Noc1 (Nucleolar complex protein 1), Drosophila melanogaster

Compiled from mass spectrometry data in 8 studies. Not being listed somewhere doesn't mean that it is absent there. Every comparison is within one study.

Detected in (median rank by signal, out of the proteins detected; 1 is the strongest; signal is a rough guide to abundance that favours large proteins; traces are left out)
• S2R+ cells  rank 2200 of 4200 (1 study)
• larva  rank 2800 of 5100 (2 studies, 2300 to 3300)
• prepupa  rank 4400 of 6900 (1 study)

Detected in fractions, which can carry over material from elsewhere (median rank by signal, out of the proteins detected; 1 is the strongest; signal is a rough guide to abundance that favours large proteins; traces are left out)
• Kc167 cells, nucleus  rank 550 of 3600 (1 study)
• L2-4 cells, final pellet  rank 800 of 3300 (1 study)
• embryo, nucleus  rank 910 of 3600 (1 study)

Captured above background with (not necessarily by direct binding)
• NeutrAvidin pull-downs of biotinylated proteins from fat body of Drosophila melanogaster larvae 6 h after wing imaginal disc ablation | cytosolic V5-TurboID vs lacZ without TurboID | 11× (n=3)
• NeutrAvidin pull-downs of biotinylated proteins from fat body of Drosophila melanogaster larvae 0 h after wing imaginal disc ablation | cytosolic V5-TurboID vs lacZ without TurboID | 12× (n=3)
• NeutrAvidin pull-downs of biotinylated proteins from fat body of non-ablated Drosophila melanogaster larvae, sampled at the 0 h time point | cytosolic V5-TurboID vs lacZ without TurboID | 14× (n=3)
• oligo-dT polyA+ RNA pull-downs from Drosophila S2 cells | UV crosslinked vs non-crosslinked | 67× (n=3)
• oligo-dT polyA+ RNA pull-downs from Drosophila S2 cells | formaldehyde crosslinked vs non-crosslinked | 20× (n=3)